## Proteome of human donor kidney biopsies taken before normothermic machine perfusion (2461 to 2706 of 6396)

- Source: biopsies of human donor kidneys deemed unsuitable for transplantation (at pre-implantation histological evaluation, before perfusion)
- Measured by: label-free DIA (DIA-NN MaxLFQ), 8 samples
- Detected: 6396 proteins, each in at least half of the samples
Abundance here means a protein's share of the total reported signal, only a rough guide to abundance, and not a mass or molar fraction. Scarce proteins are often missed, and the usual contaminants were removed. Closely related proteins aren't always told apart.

| Rank | Gene | Name | Share (ppm) |
| --- | --- | --- | --- |
| 2461 | S100A8 | Protein S100-A8 | 62 |
| 2462 | ENTPD1 | Ectonucleoside triphosphate diphosphohydrolase 1 | 62 |
| 2463 | ACOT8 | Acyl-coenzyme A thioesterase 8 | 62 |
| 2464 | TRIM3 | Tripartite motif-containing protein 3 | 61 |
| 2465 | SUPT16H | FACT complex subunit SPT16 | 61 |
| 2466 | VASN | Vasorin | 61 |
| 2467 | NSUN2 | RNA cytosine C(5)-methyltransferase NSUN2 | 61 |
| 2468 | NAA15 | N-alpha-acetyltransferase 15, NatA auxiliary subunit | 61 |
| 2469 | VPS51 | Vacuolar protein sorting-associated protein 51 homolog | 61 |
| 2470 | NANS | N-acetylneuraminate-9-phosphate synthase | 61 |
| 2471 | KYAT3 | Kynurenine--oxoglutarate transaminase 3 | 61 |
| 2472 | NUDT3 | Diphosphoinositol polyphosphate phosphohydrolase 1 | 61 |
| 2473 | STAT6 | Signal transducer and activator of transcription 6 | 61 |
| 2474 | DCDC2 | Doublecortin domain-containing protein 2 | 61 |
| 2475 | CLPP | ATP-dependent Clp protease proteolytic subunit, mitochondrial | 61 |
| 2476 | CYGB | Cytoglobin | 61 |
| 2477 | COQ8A | Atypical kinase COQ8A, mitochondrial | 61 |
| 2478 | VPS13C | Intermembrane lipid transfer protein VPS13C | 61 |
| 2479 | ABRAXAS2 | BRISC complex subunit Abraxas 2 | 61 |
| 2480 | TBCD | Tubulin-specific chaperone D | 61 |
| 2481 | GATD1 | Glutamine amidotransferase-like class 1 domain-containing protein 1 | 60 |
| 2482 | CHID1 | Chitinase domain-containing protein 1 | 60 |
| 2483 | HACL1 | 2-hydroxyacyl-CoA lyase 1 | 60 |
| 2484 | UBE2M | NEDD8-conjugating enzyme Ubc12 | 60 |
| 2485 | ANP32B | Acidic leucine-rich nuclear phosphoprotein 32 family member B | 60 |
| 2486 | H2BC12 | Histone H2B type 1-K | 60 |
| 2487 | NPNT | Nephronectin | 60 |
| 2488 | NDUFV3 | NADH dehydrogenase [ubiquinone] flavoprotein 3, mitochondrial | 60 |
| 2489 | NDUFS6 | NADH dehydrogenase [ubiquinone] iron-sulfur protein 6, mitochondrial | 60 |
| 2490 | DECR2 | Peroxisomal 2,4-dienoyl-CoA reductase [(3E)-enoyl-CoA-producing] | 60 |
| 2491 | SLCO4C1 | Solute carrier organic anion transporter family member 4C1 | 60 |
| 2492 | TBCB | Tubulin-folding cofactor B | 60 |
| 2493 | ACIN1 | Apoptotic chromatin condensation inducer in the nucleus | 60 |
| 2494 | SAA2 | Serum amyloid A-2 protein | 60 |
| 2495 | LZTFL1 | Leucine zipper transcription factor-like protein 1 | 60 |
| 2496 | IL18 | Interleukin-18 | 60 |
| 2497 | SPART | Spartin | 60 |
| 2498 | ETNK2 | Ethanolamine kinase 2 | 60 |
| 2499 | NUP98 | Nuclear pore complex protein Nup98-Nup96 | 60 |
| 2500 | MRPS35 | Small ribosomal subunit protein mS35 | 60 |
| 2501 | NASP | Nuclear autoantigenic sperm protein | 60 |
| 2502 | BST1 | ADP-ribosyl cyclase/cyclic ADP-ribose hydrolase 2 | 60 |
| 2503 | YME1L1 | ATP-dependent zinc metalloprotease YME1L1 | 60 |
| 2504 | TBC1D15 | TBC1 domain family member 15 | 60 |
| 2505 | VTI1B | Vesicle transport through interaction with t-SNAREs homolog 1B | 60 |
| 2506 | CCDC50 | Coiled-coil domain-containing protein 50 | 60 |
| 2507 | DNAJB9 | DnaJ homolog subfamily B member 9 | 60 |
| 2508 | TNPO3 | Transportin-3 | 60 |
| 2509 | TACSTD2 | Tumor-associated calcium signal transducer 2 | 59 |
| 2510 | TRADD | Tumor necrosis factor receptor type 1-associated DEATH domain protein | 59 |
| 2511 | SH3BP4 | SH3 domain-binding protein 4 | 59 |
| 2512 | ATG5 | Autophagy protein 5 | 59 |
| 2513 | PHYH | Phytanoyl-CoA dioxygenase, peroxisomal | 59 |
| 2514 | MICU2 | Calcium uptake protein 2, mitochondrial | 59 |
| 2515 | BPGM | Bisphosphoglycerate mutase | 59 |
| 2516 | STX5 | Syntaxin-5 | 59 |
| 2517 | LEO1 | RNA polymerase-associated protein LEO1 | 59 |
| 2518 | CAB39L | Calcium-binding protein 39-like | 59 |
| 2519 | EPDR1 | Mammalian ependymin-related protein 1 | 59 |
| 2520 | PI4KA | Phosphatidylinositol 4-kinase alpha | 59 |
| 2521 | QNG1 | Queuosine 5'-phosphate N-glycosylase/hydrolase | 59 |
| 2522 | SPATA20 | Spermatogenesis-associated protein 20 | 59 |
| 2523 | TAB1 | TGF-beta-activated kinase 1 and MAP3K7-binding protein 1 | 59 |
| 2524 | PPP6R2 | Serine/threonine-protein phosphatase 6 regulatory subunit 2 | 59 |
| 2525 | NHLRC2 | NHL repeat-containing protein 2 | 59 |
| 2526 | HCCS | Holocytochrome c-type synthase | 59 |
| 2527 | CAPN5 | Calpain-5 | 59 |
| 2528 | UQCC3 | Ubiquinol-cytochrome-c reductase complex assembly factor 3 | 59 |
| 2529 | FMNL3 | Formin-like protein 3 | 59 |
| 2530 | AUP1 | Lipid droplet-regulating VLDL assembly factor AUP1 | 59 |
| 2531 | YTHDF2 | YTH domain-containing family protein 2 | 58 |
| 2532 | RASIP1 | Ras-interacting protein 1 | 58 |
| 2533 | CTCF | Transcriptional repressor CTCF | 58 |
| 2534 | PSMB7 | Proteasome subunit beta type-7 | 58 |
| 2535 | POLR2A | DNA-directed RNA polymerase II subunit RPB1 | 58 |
| 2536 | PPM1F | Protein phosphatase 1F | 58 |
| 2537 | AQR | RNA helicase aquarius | 58 |
| 2538 | ACOT4 | Peroxisomal succinyl-coenzyme A thioesterase | 58 |
| 2539 | PCDH1 | Protocadherin-1 | 58 |
| 2540 | SPIN1 | Spindlin-1 | 58 |
| 2541 | SRBD1 | S1 RNA-binding domain-containing protein 1 | 58 |
| 2542 | GOLIM4 | Golgi integral membrane protein 4 | 58 |
| 2543 | STEAP3 | Metalloreductase STEAP3 | 58 |
| 2544 | TBC1D24 | TBC1 domain family member 24 | 58 |
| 2545 | NAGLU | Alpha-N-acetylglucosaminidase | 58 |
| 2546 | H1-0 | Histone H1.0 | 58 |
| 2547 | SSRP1 | FACT complex subunit SSRP1 | 58 |
| 2548 | ASPSCR1 | Tether containing UBX domain for GLUT4 | 58 |
| 2549 | YAP1 | Transcriptional coactivator YAP1 | 58 |
| 2550 | TRAPPC12 | Trafficking protein particle complex subunit 12 | 58 |
| 2551 | MAP2K4 | Dual specificity mitogen-activated protein kinase kinase 4 | 58 |
| 2552 | NMNAT1 | Nicotinamide/nicotinic acid mononucleotide adenylyltransferase 1 | 58 |
| 2553 | ELMO2 | Engulfment and cell motility protein 2 | 58 |
| 2554 | ITSN2 | Intersectin-2 | 58 |
| 2555 | MAP2K2 | Dual specificity mitogen-activated protein kinase kinase 2 | 58 |
| 2556 | PDF | Peptide deformylase, mitochondrial | 57 |
| 2557 | MOB1A | MOB kinase activator 1A | 57 |
| 2558 | TRRAP | Transformation/transcription domain-associated protein | 57 |
| 2559 | DDX23 | Probable ATP-dependent RNA helicase DDX23 | 57 |
| 2560 | CIAO3 | Cytosolic iron-sulfur assembly component 3 | 57 |
| 2561 | A1CF | APOBEC1 complementation factor | 57 |
| 2562 | NAAA | N-acylethanolamine-hydrolyzing acid amidase | 57 |
| 2563 | FASTKD5 | FAST kinase domain-containing protein 5, mitochondrial | 57 |
| 2564 | UCHL5 | Ubiquitin carboxyl-terminal hydrolase isozyme L5 | 57 |
| 2565 | SLC12A6 | Solute carrier family 12 member 6 | 57 |
| 2566 | RAB11FIP3 | Rab11 family-interacting protein 3 | 57 |
| 2567 | HS2ST1 | Heparan sulfate 2-O-sulfotransferase 1 | 57 |
| 2568 | CA4 | Carbonic anhydrase 4 | 57 |
| 2569 | TMEM245 | Transmembrane protein 245 | 57 |
| 2570 | TXLNA | Alpha-taxilin | 57 |
| 2571 | PLCL1 | Inactive phospholipase C-like protein 1 | 57 |
| 2572 | EML3 | Echinoderm microtubule-associated protein-like 3 | 57 |
| 2573 | CDH5 | Cadherin-5 | 57 |
| 2574 | MIA3 | Transport and Golgi organization protein 1 homolog | 57 |
| 2575 | ELP2 | Elongator complex protein 2 | 57 |
| 2576 | TRIM47 | E3 ubiquitin-protein ligase TRIM47 | 57 |
| 2577 | NTPCR | Cancer-related nucleoside-triphosphatase | 57 |
| 2578 | ECSIT | Evolutionarily conserved signaling intermediate in Toll pathway, mitochondrial | 57 |
| 2579 | CPNE6 | Copine-6 | 57 |
| 2580 | ITGA2 | Integrin alpha-2 | 57 |
| 2581 | FERMT3 | Fermitin family homolog 3 | 57 |
| 2582 | SLC4A2 | Anion exchange protein 2 | 57 |
| 2583 | COG5 | Conserved oligomeric Golgi complex subunit 5 | 57 |
| 2584 | GTF2I | General transcription factor II-I | 56 |
| 2585 | CLMN | Calmin | 56 |
| 2586 | SMARCC2 | SWI/SNF complex subunit SMARCC2 | 56 |
| 2587 | STK3 | Serine/threonine-protein kinase 3 | 56 |
| 2588 | FLRT3 | Leucine-rich repeat transmembrane protein FLRT3 | 56 |
| 2589 | MGLL | Monoglyceride lipase | 56 |
| 2590 | HERC4 | Probable E3 ubiquitin-protein ligase HERC4 | 56 |
| 2591 | PUF60 | Poly(U)-binding-splicing factor PUF60 | 56 |
| 2592 | GIMAP4 | GTPase IMAP family member 4 | 56 |
| 2593 | GBF1 | Golgi-specific brefeldin A-resistance guanine nucleotide exchange factor 1 | 56 |
| 2594 | ARIH1 | E3 ubiquitin-protein ligase ARIH1 | 56 |
| 2595 | PAPSS1 | Bifunctional 3'-phosphoadenosine 5'-phosphosulfate synthase 1 | 56 |
| 2596 | PAFAH1B2 | Platelet-activating factor acetylhydrolase IB subunit alpha2 | 56 |
| 2597 | ADH1C | Alcohol dehydrogenase 1C | 56 |
| 2598 | MPC2 | Mitochondrial pyruvate carrier 2 | 56 |
| 2599 | TRMT112 | Multifunctional methyltransferase subunit TRM112-like protein | 56 |
| 2600 | DOCK7 | Dedicator of cytokinesis protein 7 | 56 |
| 2601 | HBD | Hemoglobin subunit delta | 56 |
| 2602 | CCAR1 | Cell division cycle and apoptosis regulator protein 1 | 56 |
| 2603 | NDUFB4 | NADH dehydrogenase [ubiquinone] 1 beta subcomplex subunit 4 | 56 |
| 2604 | PPM1A | Protein phosphatase 1A | 56 |
| 2605 | ATM | Serine-protein kinase ATM | 56 |
| 2606 | RNASET2 | Ribonuclease T2 | 56 |
| 2607 | DDX21 | Nucleolar RNA helicase 2 | 56 |
| 2608 | BICC1 | Protein bicaudal C homolog 1 | 56 |
| 2609 | UNG | Uracil-DNA glycosylase | 56 |
| 2610 | LRRC40 | Leucine-rich repeat-containing protein 40 | 55 |
| 2611 | PPP6C | Serine/threonine-protein phosphatase 6 catalytic subunit | 55 |
| 2612 | DHRS11 | Dehydrogenase/reductase SDR family member 11 | 55 |
| 2613 | BAD | Bcl2-associated agonist of cell death | 55 |
| 2614 | CYP24A1 | 1,25-dihydroxyvitamin D(3) 24-hydroxylase, mitochondrial | 55 |
| 2615 | TMTC3 | Protein O-mannosyl-transferase TMTC3 | 55 |
| 2616 | STUB1 | E3 ubiquitin-protein ligase CHIP | 55 |
| 2617 | ME3 | NADP-dependent malic enzyme, mitochondrial | 55 |
| 2618 | MRPL16 | Large ribosomal subunit protein uL16m | 55 |
| 2619 | NUP107 | Nuclear pore complex protein Nup107 | 55 |
| 2620 | MRPL50 | Large ribosomal subunit protein mL50 | 55 |
| 2621 | VPS18 | Vacuolar protein sorting-associated protein 18 homolog | 55 |
| 2622 | DOCK8 | Dedicator of cytokinesis protein 8 | 55 |
| 2623 | UNC13B | Protein unc-13 homolog B | 55 |
| 2624 | CLTCL1 | Clathrin heavy chain 2 | 55 |
| 2625 | CDK5 | Cyclin-dependent kinase 5 | 55 |
| 2626 | PAX8 | Paired box protein Pax-8 | 55 |
| 2627 | GORASP2 | Golgi reassembly-stacking protein 2 | 55 |
| 2628 | PIGS | GPI-anchor transamidase component PIGS | 55 |
| 2629 | VPS13A | Intermembrane lipid transfer protein VPS13A | 55 |
| 2630 | FOLR1 | Folate receptor alpha | 55 |
| 2631 | BAG2 | BAG family molecular chaperone regulator 2 | 55 |
| 2632 | RPS23 | Small ribosomal subunit protein uS12 | 55 |
| 2633 | UBLCP1 | Ubiquitin-like domain-containing CTD phosphatase 1 | 55 |
| 2634 | L1CAM | Neural cell adhesion molecule L1 | 55 |
| 2635 | RAB4A | Ras-related protein Rab-4A | 55 |
| 2636 | AMDHD1 | Probable imidazolonepropionase | 55 |
| 2637 | ORMDL3 | ORM1-like protein 3 | 55 |
| 2638 | ARHGAP18 | Rho GTPase-activating protein 18 | 55 |
| 2639 | OSBPL9 | Oxysterol-binding protein-related protein 9 | 55 |
| 2640 | TEX264 | Testis-expressed protein 264 | 55 |
| 2641 | SPG21 | Maspardin | 54 |
| 2642 | APOL2 | Apolipoprotein L2 | 54 |
| 2643 | UNC45A | Protein unc-45 homolog A | 54 |
| 2644 | KIFBP | KIF-binding protein | 54 |
| 2645 | NAT10 | RNA cytidine acetyltransferase | 54 |
| 2646 | PPME1 | Protein phosphatase methylesterase 1 | 54 |
| 2647 | OTULIN | Ubiquitin thioesterase otulin | 54 |
| 2648 | TMED1 | Transmembrane emp24 domain-containing protein 1 | 54 |
| 2649 | MYO5A | Unconventional myosin-Va | 54 |
| 2650 | LIME1 | Lck-interacting transmembrane adapter 1 | 54 |
| 2651 | NUP54 | Nucleoporin p54 | 54 |
| 2652 | MAPT | Microtubule-associated protein tau | 54 |
| 2653 | ANKRD13A | Ankyrin repeat domain-containing protein 13A | 54 |
| 2654 | RAP1GAP2 | Rap1 GTPase-activating protein 2 | 54 |
| 2655 | KIF1B | Kinesin-like protein KIF1B | 54 |
| 2656 | MRPL18 | Large ribosomal subunit protein uL18m | 54 |
| 2657 | CTPS2 | CTP synthase 2 | 54 |
| 2658 | FREM1 | FRAS1-related extracellular matrix protein 1 | 54 |
| 2659 | PAK1 | Serine/threonine-protein kinase PAK 1 | 54 |
| 2660 | CNPY3 | Protein canopy homolog 3 | 54 |
| 2661 | NUMB | Protein numb homolog | 54 |
| 2662 | DSG2 | Desmoglein-2 | 54 |
| 2663 | PKN2 | Serine/threonine-protein kinase N2 | 54 |
| 2664 | TCERG1 | Transcription elongation regulator 1 | 54 |
| 2665 | HRG | Histidine-rich glycoprotein | 54 |
| 2666 | ITIH2 | Inter-alpha-trypsin inhibitor heavy chain H2 | 54 |
| 2667 | CUL2 | Cullin-2 | 54 |
| 2668 | CYP51A1 | Lanosterol 14-alpha demethylase | 54 |
| 2669 | HSPA12B | Heat shock 70 kDa protein 12B | 54 |
| 2670 | PDS5B | Sister chromatid cohesion protein PDS5 homolog B | 53 |
| 2671 | TUBB4A | Tubulin beta-4A chain | 53 |
| 2672 | VPS52 | Vacuolar protein sorting-associated protein 52 homolog | 53 |
| 2673 | COG8 | Conserved oligomeric Golgi complex subunit 8 | 53 |
| 2674 | RPS5 | Small ribosomal subunit protein uS7 | 53 |
| 2675 | TANGO2 | Transport and Golgi organization protein 2 homolog | 53 |
| 2676 | GRIPAP1 | GRIP1-associated protein 1 | 53 |
| 2677 | LNPK | Endoplasmic reticulum junction formation protein lunapark | 53 |
| 2678 | CYP7B1 | Cytochrome P450 7B1 | 53 |
| 2679 | PATJ | InaD-like protein | 53 |
| 2680 | CREB1 | Cyclic AMP-responsive element-binding protein 1 | 53 |
| 2681 | TFB2M | Dimethyladenosine transferase 2, mitochondrial | 53 |
| 2682 | MSH6 | DNA mismatch repair protein Msh6 | 53 |
| 2683 | GSK3A | Glycogen synthase kinase-3 alpha | 53 |
| 2684 | PLCG1 | 1-phosphatidylinositol 4,5-bisphosphate phosphodiesterase gamma-1 | 53 |
| 2685 | PTK7 | Inactive tyrosine-protein kinase 7 | 53 |
| 2686 | HOOK2 | Protein Hook homolog 2 | 53 |
| 2687 | CFHR2 | Complement factor H-related protein 2 | 53 |
| 2688 | MAPK14 | Mitogen-activated protein kinase 14 | 53 |
| 2689 | SPTLC1 | Serine palmitoyltransferase 1 | 53 |
| 2690 | LAMTOR2 | Ragulator complex protein LAMTOR2 | 53 |
| 2691 | BNIP1 | Vesicle transport protein SEC20 | 53 |
| 2692 | STAMBP | STAM-binding protein | 53 |
| 2693 | C1QC | Complement C1q subcomponent subunit C | 53 |
| 2694 | ISYNA1 | Inositol-3-phosphate synthase 1 | 53 |
| 2695 | TPPP3 | Tubulin polymerization-promoting protein family member 3 | 53 |
| 2696 | OSGEPL1 | tRNA N6-adenosine threonylcarbamoyltransferase, mitochondrial | 53 |
| 2697 | ATP6AP1 | V-type proton ATPase subunit S1 | 53 |
| 2698 | CHMP4A | Charged multivesicular body protein 4a | 53 |
| 2699 | MAGT1 | Dolichyl-diphosphooligosaccharide--protein glycosyltransferase subunit MAGT1 | 53 |
| 2700 | SYNM | Synemin | 53 |
| 2701 | SEC24A | Protein transport protein Sec24A | 53 |
| 2702 | ARL6IP1 | ADP-ribosylation factor-like protein 6-interacting protein 1 | 53 |
| 2703 | TAP2 | Antigen peptide transporter 2 | 52 |
| 2704 | C8orf82 | UPF0598 protein C8orf82 | 52 |
| 2705 | STRN | Striatin | 52 |
| 2706 | RENBP | N-acylglucosamine 2-epimerase | 52 |